**srp2 – Pre-mRNA-splicing factor srp2 in Schizosaccharomyces pombe**

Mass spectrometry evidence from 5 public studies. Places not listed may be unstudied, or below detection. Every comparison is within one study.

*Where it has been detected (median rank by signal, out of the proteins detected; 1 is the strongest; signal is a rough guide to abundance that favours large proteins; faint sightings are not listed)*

cultured cells | rank 240 of 1800 (4 studies, 160 to 370)

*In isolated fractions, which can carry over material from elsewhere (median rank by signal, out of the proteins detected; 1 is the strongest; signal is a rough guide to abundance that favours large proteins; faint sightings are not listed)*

cultured cells, culture medium | rank 130 of 2800 (1 study)

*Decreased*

phosphate starvation for 12 h vs phosphate-replete medium, in culture medium of Schizosaccharomyces pombe cells grown in defined synthetic medium for 12 h: 1.6-fold (n=3)